Title: Lam – Lamin Dm0, Drosophila melanogaster

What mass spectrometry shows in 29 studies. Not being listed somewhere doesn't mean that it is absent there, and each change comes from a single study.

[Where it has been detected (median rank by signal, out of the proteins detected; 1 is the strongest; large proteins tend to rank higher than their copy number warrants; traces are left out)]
- male accessory gland: rank 120 of 1500 (1 study)
- head: rank 240 of 4600 (4 studies, 46 to 430)
- flight muscle: rank 190 of 2200 (1 study)
- prepupa: rank 410 of 6900 (1 study)
- female reproductive tract: rank 210 of 1700 (1 study)
- preblastoderm embryo extract: rank 360 of 2500 (1 study)
- S2 cells (Drosophila melanogaster with Cricket paralysis virus): rank 210 of 750 (2 studies, 82 to 340)
- whole body: rank 450 of 3100 (3 studies, 350 to 760)
- testis: rank 750 of 5700 (1 study)
- S2 cells: rank 390 of 1400 (1 study)
- embryo: rank 460 of 1600 (1 study)
- larva: rank 840 of 5100 (2 studies, 560 to 1100)
- midgut: rank 690 of 2400 (1 study)
- S2R+ cells: rank 2800 of 4200 (1 study)

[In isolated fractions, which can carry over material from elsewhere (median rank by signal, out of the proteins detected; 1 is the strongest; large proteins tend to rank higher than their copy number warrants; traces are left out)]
- embryo, nuclear matrix: rank 1 of 1300 (1 study)
- ovarian somatic cells, chromatin: rank 11 of 690 (1 study)
- Kc167 cells, nucleus: rank 33 of 3600 (1 study)
- L2-4 cells, final pellet: rank 53 of 3300 (1 study)
- L2-4 cells, chromatin: rank 59 of 3400 (1 study)
- embryo, nucleus: rank 81 of 3600 (1 study)
- brain, mitochondria: rank 75 of 2000 (1 study)
- S2 cells, lipid droplets: rank 180 of 4100 (1 study)
- L2-4 cells, soluble nuclear extract: rank 350 of 3800 (1 study)
- L2-4 cells, cytoplasm: rank 860 of 3300 (1 study)

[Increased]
- dissected guts of adult female Drosophila melanogaster; P. entomophila infection (16 h) vs uninfected: 1.5x (n=5)

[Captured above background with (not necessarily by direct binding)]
- NeutrAvidin pull-downs of biotinylated proteins from fat body of non-ablated Drosophila melanogaster larvae, sampled at the 0 h time point; cytosolic V5-TurboID vs lacZ without TurboID: quantified only in cytosolic V5-TurboID (n=3)
- NeutrAvidin pull-downs of biotinylated proteins from fat body of non-ablated Drosophila melanogaster larvae, sampled at the 6 h time point; Golgi Mgat2-TurboID vs lacZ without TurboID: quantified only in Golgi Mgat2-TurboID (n=3)
- anti-FLAG pull-downs from Drosophila melanogaster OSCs expressing Shu-FLAG vs anti-FLAG pull-downs from Drosophila melanogaster OSCs expressing luciferase-FLAG; Shu-FLAG pull-down vs luciferase-FLAG pull-down: 3.9x (n=3)
- anti-FLAG pull-downs from Drosophila melanogaster S2 cells; Flag-Blanks pull-down vs untagged parental cells: quantified only in Flag-Blanks (n=3)

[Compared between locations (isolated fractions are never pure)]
- Drosophila melanogaster; jump muscle vs flight muscle: 2.2x higher (n=2)